# Caenorhabditis elegans exc-4 (Chloride intracellular channel exc-4) [Q8WQA4]

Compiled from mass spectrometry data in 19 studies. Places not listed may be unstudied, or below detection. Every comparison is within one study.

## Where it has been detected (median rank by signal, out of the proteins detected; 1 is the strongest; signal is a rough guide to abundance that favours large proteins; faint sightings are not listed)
  whole animal — #1800 of 5000 (3 studies, 1500 to 2600)
  young adult — #1900 of 5200 (2 studies, 1500 to 2300)
  embryo — #1100 of 1900 (1 study)
  whole organism — #1800 of 4500 (5 studies, 1300 to 3500)
  whole body — #2200 of 5200 (6 studies, 1800 to 2800)
  L4 larva — #2500 of 6000 (1 study)
  dauer larva — #2000 of 3100 (1 study)

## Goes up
  ufd-3 mutant vs wild type — whole Caenorhabditis elegans worms — 1.6× (n=3)
  added Sip1 vs no added chaperone — insoluble fraction of lysate from non-synchronized hsp-17 deletion Caenorhabditis elegans heated at 37 °C — 1.6× (n=4)